**Equol sulfate**

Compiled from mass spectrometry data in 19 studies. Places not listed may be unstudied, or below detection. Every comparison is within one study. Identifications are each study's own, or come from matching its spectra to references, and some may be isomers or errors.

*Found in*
* blood serum (Mus musculus)  5 studies
* lung (Mus musculus)  2 studies
* blood plasma (Mus musculus)  2 studies
* right ventricle (Rattus norvegicus)  2 studies
* feces (Mus musculus)  1 study
* blood plasma (Mus musculus with Plasmodium chabaudi)  1 study
* cecum (Mus musculus with Escherichia coli)  1 study
* cecum (Mus musculus)  1 study
* heart (Mus musculus)  1 study
* cecal contents (Mus musculus)  1 study
* colon mucosa (Mus musculus)  1 study
* proximal small intestine contents (Mus musculus)  1 study
* mid small intestine contents (Mus musculus)  1 study
* distal small intestine contents (Mus musculus)  1 study
* colon contents (Mus musculus)  1 study
* bronchoalveolar lavage fluid (Mus musculus)  1 study
* gastrocnemius muscle (Mus musculus)  1 study
* blood plasma (Rattus norvegicus)  1 study

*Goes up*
* bleomycin (1 week) vs saline, in bronchoalveolar lavage fluid of adult male C57BL/6 mice: 5.7-fold (n=6)
* bleomycin (2 weeks) vs saline, in bronchoalveolar lavage fluid of adult male C57BL/6 mice: 13-fold (n=6)
* bleomycin (4 weeks) vs saline, in bronchoalveolar lavage fluid of adult male C57BL/6 mice: 10-fold (n=6)
* amoxicillin vs vehicle, in luminal contents of the cecum of C57BL/6 mice: 2.5-fold (n=6)

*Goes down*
* db/db diabetic vs db/m control, both at daytime (ZT5), in EDTA blood plasma of 10-month-old male db/db mice vs EDTA blood plasma of 10-month-old male db/m mice: 2.8-fold (n=4)
* db/db diabetic vs db/m control, both at night (ZT17), in EDTA blood plasma of 10-month-old male db/db mice vs EDTA blood plasma of 10-month-old male db/m mice: 3.7-fold (n=3)
* ozone vs air exposure, both on normal drinking water, in serum of adult male C57BL/6J mice: 2.3-fold (n=8)
* antibiotic cocktail vs normal drinking water, both exposed to air, in serum of adult male C57BL/6J mice: quantified only in water air (n=7)
* 8% hypoxia for 2 days vs normoxia, in serum of mice: 18-fold (n=8)
* low-fiber purified diet vs chow, both with anti-PD-1, in serum of female C57BL/6J mice bearing subcutaneous tumors: 480-fold (n=8)
* amoxicillin vs vehicle, in luminal contents of the distal small intestine of C57BL/6 mice: 5.7-fold (n=6)
* ozone (2 ppm, 3 h) vs room air in WT mice, in lungs of 10-week-old female WT C57BL/6J mice: 1.9-fold (n=8)
* ozone vs air, both on control water, in lung tissue of adult male C57BL/6J mice: 1.8-fold (n=8)
* antibiotics vs control water, both in air, in lung tissue of adult male C57BL/6J mice: quantified only in water, air (n=7)
* amoxicillin vs vehicle, in luminal contents of the proximal small intestine of C57BL/6 mice: 10-fold (n=6)